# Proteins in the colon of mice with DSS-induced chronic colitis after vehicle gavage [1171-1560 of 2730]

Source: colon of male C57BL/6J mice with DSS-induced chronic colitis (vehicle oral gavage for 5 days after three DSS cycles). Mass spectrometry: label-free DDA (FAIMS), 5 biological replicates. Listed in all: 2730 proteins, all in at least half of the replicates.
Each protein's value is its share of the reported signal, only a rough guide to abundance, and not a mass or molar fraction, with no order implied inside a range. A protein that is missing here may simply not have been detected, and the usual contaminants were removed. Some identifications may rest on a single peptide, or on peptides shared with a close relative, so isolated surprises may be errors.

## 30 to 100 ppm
• Abcg2 (Broad substrate specificity ATP-binding cassette transporter ABCG2)
• Abi1 (Abl interactor 1)
• Abracl (Costars family protein ABRACL)
• Acadsb (Short/branched chain specific acyl-CoA dehydrogenase, mitochondrial)
• Acat2 (Acetyl-CoA acetyltransferase, cytosolic)
• Acbd3 (Golgi resident protein GCP60)
• Acot9 (Acyl-coenzyme A thioesterase 9, mitochondrial)
• Acp1 (Low molecular weight phosphotyrosine protein phosphatase)
• Acp6 (Lysophosphatidic acid phosphatase type 6)
• Acsl1 (Long-chain-fatty-acid--CoA ligase 1)
• Acsm3 (Acyl-coenzyme A synthetase ACSM3, mitochondrial)
• Acss1 (Acetyl-coenzyme A synthetase 2-like, mitochondrial)
• Actl6a (Actin-like protein 6A)
• Actr1b (Beta-centractin)
• Add3 (Gamma-adducin)
• Adprh (ADP-ribosylhydrolase ARH1)
• Afg3l2 (Mitochondrial inner membrane m-AAA protease component AFG3L2)
• Aifm2 (Ferroptosis suppressor protein 1)
• Aimp2 (Aminoacyl tRNA synthase complex-interacting multifunctional protein 2)
• Akap12 (A-kinase anchor protein 12)
• Akr7a2 (Aflatoxin B1 aldehyde reductase member 2)
• Aldh16a1 (Aldehyde dehydrogenase family 16 member A1)
• Aldh3a2 (Aldehyde dehydrogenase family 3 member A2)
• Aldh4a1 (Delta-1-pyrroline-5-carboxylate dehydrogenase, mitochondrial)
• Ap1m1 (AP-1 complex subunit mu-1)
• Ap1s1 (AP-1 complex subunit sigma-1A)
• Apex1 (DNA repair nuclease/redox regulator APEX1)
• Api5 (Apoptosis inhibitor 5)
• Apmap (Adipocyte plasma membrane-associated protein)
• Apoa2 (Apolipoprotein A-II)
• Apoe (Apolipoprotein E)
• Appl1 (DCC-interacting protein 13-alpha)
• Aprt (Adenine phosphoribosyltransferase)
• Arf6 (ADP-ribosylation factor 6)
• Arfgap3 (ADP-ribosylation factor GTPase-activating protein 3)
• Arfgef1 (Brefeldin A-inhibited guanine nucleotide-exchange protein 1)
• Arl8a (ADP-ribosylation factor-like protein 8A)
• Arpc5l (Actin-related protein 2/3 complex subunit 5-like protein)
• As3mt (Arsenite methyltransferase)
• Asah1 (Acid ceramidase)
• Asns (Asparagine synthetase [glutamine-hydrolyzing])
• Atp2b1 (Plasma membrane calcium-transporting ATPase 1)
• Atp5mj (ATP synthase F(0) complex subunit j, mitochondrial)
• Atp5mk (ATP synthase F(0) complex subunit k, mitochondrial)
• Atp6v0d1 (V-type proton ATPase subunit d 1)
• Atp6v1f (V-type proton ATPase subunit F)
• Atp6v1h (V-type proton ATPase subunit H)
• B2m (Beta-2-microglobulin)
• B3gnt3 (N-acetyllactosaminide beta-1,3-N-acetylglucosaminyltransferase 3)
• Bst2 (Bone marrow stromal antigen 2)
• Bub3 (Mitotic checkpoint protein BUB3)
• Bzw2 (eIF5-mimic protein 1)
• C1qbp (Complement component 1 Q subcomponent-binding protein, mitochondrial)
• Ca4 (Carbonic anhydrase 4)
• Cacna2d1 (Voltage-dependent calcium channel subunit alpha-2/delta-1)
• Cad (Multifunctional protein CAD)
• Camk2d (Calcium/calmodulin-dependent protein kinase type II subunit delta)
• Cap2 (Adenylyl cyclase-associated protein 2)
• Casp8 (Caspase-8)
• Cast (Calpastatin)
• Cbr2 (Carbonyl reductase [NADPH] 2)
• Cd44 (CD44 antigen)
• Cd47 (Leukocyte surface antigen CD47)
• Cd74 (H-2 class II histocompatibility antigen gamma chain)
• Cdc37 (Hsp90 co-chaperone Cdc37)
• Cdipt (CDP-diacylglycerol--inositol 3-phosphatidyltransferase)
• Cdv3 (Protein CDV3)
• Ces2e (Pyrethroid hydrolase Ces2e)
• Chd4 (Chromodomain-helicase-DNA-binding protein 4)
• Chga (Chromogranin-A)
• Chordc1 (Cysteine and histidine-rich domain-containing protein 1)
• Chp1 (Calcineurin B homologous protein 1)
• Clca4a (Calcium-activated chloride channel regulator 4A)
• Cldn3 (Claudin-3)
• Clic4 (Chloride intracellular channel protein 4)
• Clybl (Citramalyl-CoA lyase, mitochondrial)
• Cmpk2 (UMP-CMP kinase 2, mitochondrial)
• Cnn3 (Calponin-3)
• Cnot1 (CCR4-NOT transcription complex subunit 1)
• Col6a2 (Collagen alpha-2(VI) chain)
• Coro7 (Coronin-7)
• Cox5b (Cytochrome c oxidase subunit 5B, mitochondrial)
• Cpd (Carboxypeptidase D)
• Cps1 (Carbamoyl-phosphate synthase [ammonia], mitochondrial)
• Crat (Carnitine O-acetyltransferase)
• Csad (Cysteine sulfinic acid decarboxylase)
• Csnk1a1 (Casein kinase I isoform alpha)
• Csnk2b (Casein kinase II subunit beta)
• Cspg4 (Chondroitin sulfate proteoglycan 4)
• Cstb (Cystatin-B)
• Ctsb (Cathepsin B)
• Cul5 (Cullin-5)
• Cyp20a1 (Cytochrome P450 20A1)
• Cyp3a13 (Cytochrome P450 3A13)
• Cyp51a1 (Lanosterol 14-alpha demethylase)
• Czib (CXXC motif containing zinc binding protein)
• Dag1 (Dystroglycan 1)
• Dbi (Acyl-CoA-binding protein)
• Dbt (Lipoamide acyltransferase component of branched-chain alpha-keto acid dehydrogenase complex, mitochondrial)
• Dctn3 (Dynactin subunit 3)
• Dcxr (L-xylulose reductase)
• Ddx19a (ATP-dependent RNA helicase DDX19A)
• Ddx49 (Probable ATP-dependent RNA helicase DDX49)
• Ddx6 (Probable ATP-dependent RNA helicase DDX6)
• Dhrs11 (Dehydrogenase/reductase SDR family member 11)
• Diaph1 (Protein diaphanous homolog 1)
• Dnajb4 (DnaJ homolog subfamily B member 4)
• Dnajc8 (DnaJ homolog subfamily C member 8)
• Dpm1 (Dolichol-phosphate mannosyltransferase subunit 1)
• Dpy30 (Protein dpy-30 homolog)
• Dsp (Desmoplakin)
• Dusp3 (Dual specificity protein phosphatase 3)
• Dync1li1 (Cytoplasmic dynein 1 light intermediate chain 1)
• Dync1li2 (Cytoplasmic dynein 1 light intermediate chain 2)
• Ech1 (Delta(3,5)-Delta(2,4)-dienoyl-CoA isomerase, mitochondrial)
• Echdc1 (Ethylmalonyl-CoA decarboxylase)
• Eci2 (Enoyl-CoA delta isomerase 2)
• Efl1 (Elongation factor-like GTPase 1)
• Eftud2 (116 kDa U5 small nuclear ribonucleoprotein component)
• Eif2a (Eukaryotic translation initiation factor 2A)
• Eif3d (Eukaryotic translation initiation factor 3 subunit D)
• Eif3j2 (Eukaryotic translation initiation factor 3 subunit J-B)
• Eif3k (Eukaryotic translation initiation factor 3 subunit K)
• Eif4h (Eukaryotic translation initiation factor 4H)
• Endod1 (Endonuclease domain-containing 1 protein)
• Eno3 (Beta-enolase)
• Entpd1 (Ectonucleoside triphosphate diphosphohydrolase 1)
• Entpd2 (Ectonucleoside triphosphate diphosphohydrolase 2)
• Epb41l3 (Band 4.1-like protein 3)
• Eppk1 (Epiplakin)
• Eps8l2 (Epidermal growth factor receptor kinase substrate 8-like protein 2)
• Ero1a (ERO1-like protein alpha)
• Ewsr1 (RNA-binding protein EWS)
• F11r (Junctional adhesion molecule A)
• F2 (Prothrombin)
• Fabp5 (Fatty acid-binding protein 5)
• Fau (Ubiquitin-like FUBI-ribosomal protein eS30 fusion protein)
• Fgb (Fibrinogen beta chain)
• G3bp2 (Ras GTPase-activating protein-binding protein 2)
• Gak (Cyclin-G-associated kinase)
• Galk2 (N-acetylgalactosamine kinase)
• Galnt12 (Polypeptide N-acetylgalactosaminyltransferase 12)
• Galnt3 (Polypeptide N-acetylgalactosaminyltransferase 3)
• Galnt4 (Polypeptide N-acetylgalactosaminyltransferase 4)
• Gclm (Glutamate--cysteine ligase regulatory subunit)
• Gdi1 (Rab GDP dissociation inhibitor alpha)
• Gdpd1 (Lysophospholipase D GDPD1)
• Get3 (ATPase GET3)
• Glb1 (Beta-galactosidase)
• Glg1 (Golgi apparatus protein 1)
• Glrx3 (Glutaredoxin-3)
• Gls (Glutaminase kidney isoform, mitochondrial)
• Glul (Glutamine synthetase)
• Gmfb (Glia maturation factor beta)
• Gmppa (Mannose-1-phosphate guanylyltransferase regulatory subunit alpha)
• Gnas (Guanine nucleotide-binding protein G(s) subunit alpha isoforms short)
• Gng12 (Guanine nucleotide-binding protein G(I)/G(S)/G(O) subunit gamma-12)
• Gnpda1 (Glucosamine-6-phosphate deaminase 1)
• Gopc (Golgi-associated PDZ and coiled-coil motif-containing protein)
• Gphn (Gephyrin)
• Gps1 (COP9 signalosome complex subunit 1)
• Grhpr (Glyoxylate reductase/hydroxypyruvate reductase)
• Gsta1 (Glutathione S-transferase A1)
• Gstm3 (Glutathione S-transferase Mu 3)
• Gstt2 (Glutathione S-transferase theta-2)
• Gstz1 (Maleylacetoacetate isomerase)
• Gusb (Beta-glucuronidase)
• Gvin1 (Interferon-induced very large GTPase 1)
• H3-3a (Histone H3.3)
• H6pd (GDH/6PGL endoplasmic bifunctional protein)
• Hagh (Hydroxyacylglutathione hydrolase, mitochondrial)
• Hcfc1 (Host cell factor 1)
• Hid1 (Protein HID1)
• Hm13 (Signal peptide peptidase)
• Hmgcl (Hydroxymethylglutaryl-CoA lyase, mitochondrial)
• Hnrnpul1 (Heterogeneous nuclear ribonucleoprotein U-like protein 1)
• Hook1 (Protein Hook homolog 1)
• Hspb6 (Heat shock protein beta-6)
• Huwe1 (E3 ubiquitin-protein ligase HUWE1)
• Ifi27l2b (Interferon alpha-inducible protein 27-like protein 2B)
• Ifi35 (Interferon-induced 35 kDa protein homolog)
• Ifitm3 (Interferon-induced transmembrane protein 3)
• Iigp1 (Interferon-inducible GTPase 1)
• Ilf3 (Interleukin enhancer-binding factor 3)
• Inpp5b (Type II inositol 1,4,5-trisphosphate 5-phosphatase)
• Itgav (Integrin alpha-V)
• Itpa (Inosine triphosphate pyrophosphatase)
• Kank2 (KN motif and ankyrin repeat domain-containing protein 2)
• Kctd12 (BTB/POZ domain-containing protein KCTD12)
• Kdelr1 (ER lumen protein-retaining receptor 1)
• L1cam (Neural cell adhesion molecule L1)
• Lad1 (Ladinin-1)
• Lamp1 (Lysosome-associated membrane glycoprotein 1)
• Lbr (Delta(14)-sterol reductase LBR)
• Lhx2 (LIM/homeobox protein Lhx2)
• Lmnb2 (Lamin-B2)
• Lpcat3 (Lysophospholipid acyltransferase 5)
• Lrp1 (Prolow-density lipoprotein receptor-related protein 1)
• Lrpap1 (Alpha-2-macroglobulin receptor-associated protein)
• Lrrc47 (Leucine-rich repeat-containing protein 47)
• Lsm3 (U6 snRNA-associated Sm-like protein LSm3)
• Lsm8 (U6 snRNA-associated Sm-like protein LSm8)
• Man1a2 (Mannosyl-oligosaccharide 1,2-alpha-mannosidase IB)
• Map2k2 (Dual specificity mitogen-activated protein kinase kinase 2)
• Mapk14 (Mitogen-activated protein kinase 14)
• Mat2b (Methionine adenosyltransferase 2 subunit beta)
• Mcam (Cell surface glycoprotein MUC18)
• Mcm3 (DNA replication licensing factor MCM3)
• Mcm4 (DNA replication licensing factor MCM4)
• Mcu (Calcium uniporter protein, mitochondrial)
• Mesd (LRP chaperone MESD)
• Metap2 (Methionine aminopeptidase 2)
• Mia3 (Transport and Golgi organization protein 1 homolog)
• Mical1 ([F-actin]-monooxygenase MICAL1)
• Misp (Mitotic interactor and substrate of PLK1)
• Mlec (Malectin)
• Mob1b (MOB kinase activator 1B)
• Mob2 (MOB kinase activator 2)
• Mrc1 (Macrophage mannose receptor 1)
• Mrpl12 (Large ribosomal subunit protein bL12m)
• Mrpl19 (Large ribosomal subunit protein bL19m)
• Mrpl21 (Large ribosomal subunit protein bL21m)
• Msra (Mitochondrial peptide methionine sulfoxide reductase)
• Mtdh (Protein LYRIC)
• Mthfd1l (Monofunctional C1-tetrahydrofolate synthase, mitochondrial)
• Myh9 (Myosin-9)
• Myo1a (Unconventional myosin-Ia)
• Naa15 (N-alpha-acetyltransferase 15, NatA auxiliary subunit)
• Naa50 (N-alpha-acetyltransferase 50)
• Nagk (N-acetyl-D-glucosamine kinase)
• Naprt (Nicotinate phosphoribosyltransferase)
• Naxd (ATP-dependent (S)-NAD(P)H-hydrate dehydratase)
• Ncam1 (Neural cell adhesion molecule 1)
• Ncbp1 (Nuclear cap-binding protein subunit 1)
• Nceh1 (Neutral cholesterol ester hydrolase 1)
• Ncstn (Nicastrin)
• Ndrg2 (Protein NDRG2)
• Ndufa10 (NADH dehydrogenase [ubiquinone] 1 alpha subcomplex subunit 10, mitochondrial)
• Ndufa13 (NADH dehydrogenase [ubiquinone] 1 alpha subcomplex subunit 13)
• Ndufab1 (Acyl carrier protein, mitochondrial)
• Ndufb4 (NADH dehydrogenase [ubiquinone] 1 beta subcomplex subunit 4)
• Ndufs7 (NADH dehydrogenase [ubiquinone] iron-sulfur protein 7, mitochondrial)
• Ndufs8 (NADH dehydrogenase [ubiquinone] iron-sulfur protein 8, mitochondrial)
• Nln (Neurolysin, mitochondrial)
• Nmi (N-myc-interactor)
• Npepl1 (Probable aminopeptidase NPEPL1)
• Npl (N-acetylneuraminate lyase)
• Nptn (Neuroplastin)
• Nrdc (Nardilysin)
• Nsun2 (RNA cytosine C(5)-methyltransferase NSUN2)
• Nt5c3a (Cytosolic 5'-nucleotidase 3A)
• Ogfr (Opioid growth factor receptor)
• Oplah (5-oxoprolinase)
• Osbp (Oxysterol-binding protein 1)
• Ostf1 (Osteoclast-stimulating factor 1)
• Otub1 (Ubiquitin thioesterase OTUB1)
• P01723 (Ig lambda-1 chain V region)
• P01843 (Ig lambda-1 chain C region)
• P03987 (Ig gamma-3 chain C region)
• Pacsin2 (Protein kinase C and casein kinase substrate in neurons protein 2)
• Pccb (Propionyl-CoA carboxylase beta chain, mitochondrial)
• Pck2 (Phosphoenolpyruvate carboxykinase [GTP], mitochondrial)
• Pdcd10 (Programmed cell death protein 10)
• Pdcd6 (Programmed cell death protein 6)
• Pde5a (cGMP-specific 3',5'-cyclic phosphodiesterase)
• Pdlim5 (PDZ and LIM domain protein 5)
• Pfdn2 (Prefoldin subunit 2)
• Pgrmc2 (Membrane-associated progesterone receptor component 2)
• Pigr (Polymeric immunoglobulin receptor)
• Pitpna (Phosphatidylinositol transfer protein alpha isoform)
• Pitpnb (Phosphatidylinositol transfer protein beta isoform)
• Pitrm1 (Presequence protease, mitochondrial)
• Pklr (Pyruvate kinase PKLR)
• Pla2g4c (Cytosolic phospholipase A2 gamma)
• Plac8 (Placenta-specific gene 8 protein)
• Plbd2 (Putative phospholipase B-like 2)
• Plcb3 (1-phosphatidylinositol 4,5-bisphosphate phosphodiesterase beta-3)
• Plin3 (Perilipin-3)
• Plpbp (Pyridoxal phosphate homeostasis protein)
• Pon2 (Serum paraoxonase/arylesterase 2)
• Pon3 (Serum paraoxonase/lactonase 3)
• Ppif (Peptidyl-prolyl cis-trans isomerase F, mitochondrial)
• Ppm1a (Protein phosphatase 1A)
• Ppp4r3a (Serine/threonine-protein phosphatase 4 regulatory subunit 3A)
• Prcp (Lysosomal Pro-X carboxypeptidase)
• Preb (Guanine nucleotide-exchange factor SEC12)
• Prkag1 (5'-AMP-activated protein kinase subunit gamma-1)
• Prkcd (Protein kinase C delta type)
• Prkg1 (cGMP-dependent protein kinase 1)
• Prph (Peripherin)
• Prpsap1 (Phosphoribosyl pyrophosphate synthase-associated protein 1)
• Psmd4 (26S proteasome non-ATPase regulatory subunit 4)
• Ptgfrn (Prostaglandin F2 receptor negative regulator)
• Ptgr2 (Prostaglandin reductase 2)
• Ptp4a2 (Protein tyrosine phosphatase type IVA 2)
• Ptpn6 (Tyrosine-protein phosphatase non-receptor type 6)
• Puf60 (Poly(U)-binding-splicing factor PUF60)
• Pycr2 (Pyrroline-5-carboxylate reductase 2)
• Pycr3 (Pyrroline-5-carboxylate reductase 3)
• Pym1 (Partner of Y14 and mago)
• Rab1b (Ras-related protein Rab-1B)
• Rab27b (Ras-related protein Rab-27B)
• Rab4a (Ras-related protein Rab-4A)
• Rab5c (Ras-related protein Rab-5C)
• Rab8a (Ras-related protein Rab-8A)
• Rala (Ras-related protein Ral-A)
• Rbbp4 (Histone-binding protein RBBP4)
• Rbm14 (RNA-binding protein 14)
• Rbm3 (RNA-binding protein 3)
• Rbm47 (RNA-binding protein 47)
• Rbm8a (RNA-binding protein 8A)
• Reg3b (Regenerating islet-derived protein 3-beta)
• Rhog (Rho-related GTP-binding protein RhoG)
• Rpl19 (Large ribosomal subunit protein eL19)
• Rpl22l1 (Ribosomal protein eL22-like 1)
• Rpl37a (Large ribosomal subunit protein eL43)
• Rps29 (Small ribosomal subunit protein uS14)
• RtcA (RNA 3'-terminal phosphate cyclase)
• RTRAF (RNA transcription, translation and transport factor protein)
• Ruvbl1 (RuvB-like 1)
• S100a4 (Protein S100-A4)
• Sae1 (SUMO-activating enzyme subunit 1)
• Samd9l (Sterile alpha motif domain-containing protein 9-like)
• Scarb2 (Lysosome membrane protein 2)
• Sec11a (Signal peptidase complex catalytic subunit SEC11A)
• Sec13 (Protein SEC13 homolog)
• Sec23a (Protein transport protein Sec23A)
• Sec23b (Protein transport protein Sec23B)
• Sec23ip (SEC23-interacting protein)
• Sepsecs (O-phosphoseryl-tRNA(Sec) selenium transferase)
• Serhl (Serine hydrolase-like protein)
• Serpina1e (Alpha-1-antitrypsin 1-5)
• Serpinc1 (Antithrombin-III)
• Serpinh1 (Serpin H1)
• Sf3a3 (Splicing factor 3A subunit 3)
• Sfxn1 (Sideroflexin-1)
• Sgpl1 (Sphingosine-1-phosphate lyase 1)
• Slc25a1 (Tricarboxylate transport protein, mitochondrial)
• Slc25a10 (Mitochondrial dicarboxylate carrier)
• Slc35a3 (UDP-N-acetylglucosamine transporter)
• Slc35c1 (GDP-fucose transporter 1)
• Snrnp200 (U5 small nuclear ribonucleoprotein 200 kDa helicase)
• Snrpb (Small nuclear ribonucleoprotein-associated protein B)
• Snrpb2 (U2 small nuclear ribonucleoprotein B'')
• Snrpd3 (Small nuclear ribonucleoprotein Sm D3)
• Snx3 (Sorting nexin-3)
• Spcs3 (Signal peptidase complex subunit 3)
• Src (Proto-oncogene tyrosine-protein kinase Src)
• Srp68 (Signal recognition particle subunit SRP68)
• Srrt (Serrate RNA effector molecule homolog)
• Srsf1 (Serine/arginine-rich splicing factor 1)
• St14 (Suppressor of tumorigenicity 14 protein homolog)
• Stard10 (START domain-containing protein 10)
• Stx7 (Syntaxin-7)
• Stxbp1 (Syntaxin-binding protein 1)
• Syngr2 (Synaptogyrin-2)
• Tapbp (Tapasin)
• Tbcb (Tubulin-folding cofactor B)
• Tecr (Very-long-chain enoyl-CoA reductase)
• Tgfb1i1 (Transforming growth factor beta-1-induced transcript 1 protein)
• Timm13 (Mitochondrial import inner membrane translocase subunit Tim13)
• Tiprl (TIP41-like protein)
• Tln2 (Talin-2)
• Tmbim6 (Bax inhibitor 1)
• Tmed4 (Transmembrane emp24 domain-containing protein 4)
• Tmem43 (Transmembrane protein 43)
• Tmx1 (Thioredoxin-related transmembrane protein 1)
• Tpmt (Thiopurine S-methyltransferase)
• Tpp1 (Tripeptidyl-peptidase 1)
• Trabd (TraB domain-containing protein)
• Trappc3 (Trafficking protein particle complex subunit 3)
• Trip10 (Cdc42-interacting protein 4)
• Tsg101 (Tumor susceptibility gene 101 protein)
• Ttc39a (Tetratricopeptide repeat protein 39A)
• Ttll12 (Tubulin--tyrosine ligase-like protein 12)
• Tubb2a (Tubulin beta-2A chain)
• Txndc12 (Thioredoxin domain-containing protein 12)
• Uap1l1 (UDP-N-acetylhexosamine pyrophosphorylase-like protein 1)
• Uba2 (SUMO-activating enzyme subunit 2)
• Uba5 (Ubiquitin-like modifier-activating enzyme 5)
• Ubqln1 (Ubiquilin-1)
• Uchl5 (Ubiquitin carboxyl-terminal hydrolase isozyme L5)
• Ufc1 (Ubiquitin-fold modifier-conjugating enzyme 1)
• Uqcrq (Cytochrome b-c1 complex subunit 8)
• Vamp3 (Vesicle-associated membrane protein 3)
• Vps36 (Vacuolar protein-sorting-associated protein 36)
• Vwa8 (von Willebrand factor A domain-containing protein 8)
• Wars1 (Tryptophan--tRNA ligase, cytoplasmic)
• Wdr82 (WD repeat-containing protein 82)
• Zyx (Zyxin)